Hypersensitive response protein (hir1), Triticum aestivum

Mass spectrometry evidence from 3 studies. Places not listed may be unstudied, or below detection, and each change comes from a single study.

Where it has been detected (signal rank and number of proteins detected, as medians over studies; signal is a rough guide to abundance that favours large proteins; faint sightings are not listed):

- root [#1400 of 6100 (1 study)]
- wheat flour [#890 of 1900 (1 study)]
- leaf [#1300 of 4100 (1 study)]
- yeast bread (Triticum aestivum with Saccharomyces cerevisiae) [#900 of 1400 (1 study)]
- sourdough bread (microbial community with Triticum aestivum) [#1200 of 1800 (1 study)]

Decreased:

- drought (20% PEG-6000, 8 days) vs control — leaves of hydroponically grown wheat seedlings (cultivar Leningradskaya 6) — 1.7× (n=3)